## TGGT1_260240 – ccr4-associated factor family protein, Toxoplasma gondii

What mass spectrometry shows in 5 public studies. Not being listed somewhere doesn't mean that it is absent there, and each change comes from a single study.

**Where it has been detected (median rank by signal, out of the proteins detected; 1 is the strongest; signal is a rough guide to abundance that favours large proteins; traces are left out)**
* cultured cells | no. 940 of 2600 (1 study)
* tachyzoites | no. 1200 of 4400 (3 studies, 650 to 1500)

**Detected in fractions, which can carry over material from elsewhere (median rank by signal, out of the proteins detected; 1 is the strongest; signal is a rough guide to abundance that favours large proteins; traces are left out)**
* tachyzoites, exosomes | no. 24 of 320 (1 study)